## RBM5 immunoprecipitation from R6/2 Huntington's disease model mouse brain with a monoclonal antibody

R6/2 mice express exon 1 of human huntingtin carrying an expanded polyglutamine tract and develop a rapidly progressing Huntington's-like disease. Half-brains from these mice were lysed in a nuclease-containing buffer, and the splicing regulator RBM5 was immunoprecipitated with a mouse monoclonal antibody on protein G beads. Beads without antibody served as the control.

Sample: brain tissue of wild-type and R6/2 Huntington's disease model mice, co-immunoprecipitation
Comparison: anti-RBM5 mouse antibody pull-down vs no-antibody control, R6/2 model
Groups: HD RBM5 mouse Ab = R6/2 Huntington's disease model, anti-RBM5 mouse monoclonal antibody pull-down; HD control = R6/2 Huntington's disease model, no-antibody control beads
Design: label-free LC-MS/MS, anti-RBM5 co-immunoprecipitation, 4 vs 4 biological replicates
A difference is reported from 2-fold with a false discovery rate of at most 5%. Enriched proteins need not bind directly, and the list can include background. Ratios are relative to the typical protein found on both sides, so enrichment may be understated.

Of 316 proteins tested, 90 were enriched.

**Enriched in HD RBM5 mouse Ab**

| gene | fold change | q |
| --- | --- | --- |
| Mybbp1a | 8.1× | 0.02 |
| Ddx3x/D1Pas1 | 6.7× | 0.003 |
| Rtcb | 6.2× | 0.006 |
| Ddx1 | 6.1× | 0.006 |
| Zc3h4 | 5.9× | 0.002 |
| Puf60 | 5.2× | 0.006 |
| G3bp2 | 5.1× | 0.03 |
| Prpf38b | 5.1× | 0.01 |
| Slc4a4 | 4.9× | 0.002 |
| Cacna1a | 4.6× | 0.002 |
| Rabl6 | 4.3× | 0.02 |
| Syncrip | 4.3× | 0.03 |
| Rps7 | 4.2× | 0.004 |
| Mtdh | 3.9× | 0.03 |
| Caprin1 | 3.7× | 0.009 |
| Bclaf1 | 3.7× | 0.003 |
| Ap3d1 | 3.6× | 0.02 |
| Dclk1 | 3.5× | 0.01 |
| Epb41l3 | 3.5× | 0.01 |
| Cirbp | 3.3× | 0.006 |
| Ap2m1 | 3.1× | 0.04 |
| Map1b | 3× | 0.04 |
| Cpsf1 | 3× | 0.006 |
| Luc7l3 | 3× | 0.02 |
| Srsf11 | 2.8× | 0.02 |
| Add2 | 2.7× | 0.03 |
| Slc1a2 | 2.6× | 0.03 |
| Camk2b | 2.6× | 0.04 |
| Psip1 | 2.5× | 0.03 |
| Serbp1 | 2.2× | 0.04 |

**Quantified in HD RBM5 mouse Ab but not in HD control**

| gene | replicates detected |
| --- | --- |
| Rbm5 | 4/4 |
| Pygb | 4/4 |
| Ncoa5 | 4/4 |
| Zc3h13 | 4/4 |
| Nek1 | 4/4 |
| Kras | 4/4 |
| Srek1 | 4/4 |
| Synj1 | 4/4 |
| Wtap | 4/4 |
| Mapre3 | 4/4 |
| Ddx17 | 4/4 |
| U2af1l4 | 4/4 |
| Virma | 4/4 |
| Rbm6 | 4/4 |
| Vapa | 4/4 |
| Ddx23 | 4/4 |
| Rhoa | 4/4 |
| Cdk11b | 4/4 |
| Tecr | 4/4 |
| Ppp2r2a | 4/4 |
| Gabra1 | 4/4 |
| Pfkm | 4/4 |
| Mtcl3 | 4/4 |
| Adam22 | 4/4 |
| Sacs | 4/4 |
| Tcof1 | 4/4 |
| Cwf19l2 | 4/4 |
| Cmas | 4/4 |
| Kif2a | 4/4 |
| Nemf | 4/4 |
| Prp4k | 4/4 |
| Trim21 | 4/4 |
| Marcks | 4/4 |
| Wdr82 | 4/4 |
| Mtch2 | 4/4 |
| Cherp | 4/4 |
| Cfap410 | 4/4 |
| Cltc | 4/4 |
| Cpsf6 | 4/4 |
| Atp2b3 | 4/4 |
| Epb41l2 | 4/4 |
| Mras | 4/4 |
| G3bp1 | 4/4 |
| Psd3 | 4/4 |
| Opa1 | 4/4 |
| Fn1 | 4/4 |
| Rps15a | 4/4 |
| Mgst3 | 4/4 |
| Gar1 | 4/4 |
| Pfkp | 4/4 |
| Cyfip2 | 4/4 |
| Dgki | 4/4 |
| Ahcyl1 | 4/4 |
| Eef1g | 4/4 |
| Rbmx2 | 4/4 |
| Rdx/Msn | 4/4 |
| Dync1h1 | 4/4 |
| Ptdss1 | 4/4 |
| Rph3a | 4/4 |
| Rab11fip2 | 4/4 |

RBM5 was detected only in the antibody pull-downs. Enriched partners include the RNA helicases Ddx3x and Ddx1, the RNA ligase Rtcb, and the splicing or processing factors Puf60, Prpf38b, Syncrip, Cpsf1 and Srsf11. Several membrane and synaptic proteins, such as Slc4a4, Cacna1a, Slc1a2 and Camk2b, are also enriched; these are less obviously linked to RBM5 and may partly reflect non-specific binding.